# Mus musculus Znf329 Zinc finger protein 329

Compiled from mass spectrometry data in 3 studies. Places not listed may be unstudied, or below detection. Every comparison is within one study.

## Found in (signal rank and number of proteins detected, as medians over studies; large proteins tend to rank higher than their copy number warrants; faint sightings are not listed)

* CGR8 cells | #2200 of 6000 (1 study)
* B16-F10 cells | #4500 of 7400 (1 study)

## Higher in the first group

* LPS + IL-4 stimulation vs naive, in primary B cells from mouse lymph nodes, activated in culture: 1.9-fold (n=3)